Chromatin-bound DPPA2 partners in human NCI-H661 lung cancer cells by RIME against a mouse IgG control

NCI-H661 is a SMARCA4-deficient non-small cell lung cancer line and one of the few cancer lines that makes both DPPA2 and DPPA4. These are embryonic 'epigenetic priming' factors that mark CpG-rich promoters. To capture proteins near DPPA2 on chromatin, cells from two wild-type clones were double-crosslinked with disuccinimidyl glutarate and formaldehyde, and the chromatin was sheared. Endogenous DPPA2 was then immunoprecipitated and compared with a matched mouse IgG isotype control (RIME).

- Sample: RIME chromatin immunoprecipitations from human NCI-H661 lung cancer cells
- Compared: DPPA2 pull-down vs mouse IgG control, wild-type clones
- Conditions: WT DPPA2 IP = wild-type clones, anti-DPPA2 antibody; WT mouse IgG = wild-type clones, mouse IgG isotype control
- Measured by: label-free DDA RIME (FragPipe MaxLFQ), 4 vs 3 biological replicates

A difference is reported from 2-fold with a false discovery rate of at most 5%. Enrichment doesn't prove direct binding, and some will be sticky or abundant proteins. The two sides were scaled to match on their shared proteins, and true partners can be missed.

Of 41 proteins compared, 6 were enriched.

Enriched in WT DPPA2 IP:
symbol	protein	fold_change
H2AC4	Histone H2A type 1-B/E	3.2x
H4C1	Histone H4	2.5x
H2BC12	Histone H2B type 1-K	2.1x
H1-4	Histone H1.4	2x

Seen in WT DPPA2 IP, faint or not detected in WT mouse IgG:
gene	name	replicates_detected
DPPA2	Developmental pluripotency-associated protein 2	4/4
DPPA4	Developmental pluripotency-associated protein 4	4/4

Core histones H2A, H2B and H4 and the linker histone H1.4 come down with DPPA2, which fits DPPA2/4 binding nucleosomes. Its partner DPPA4 was detected in the DPPA2 pull-down but not in the IgG control. Crosslinking captures proteins that sit nearby on chromatin as well as direct binders, so enrichment does not prove direct contact. The replicates are repeat pull-downs from only two wild-type clones.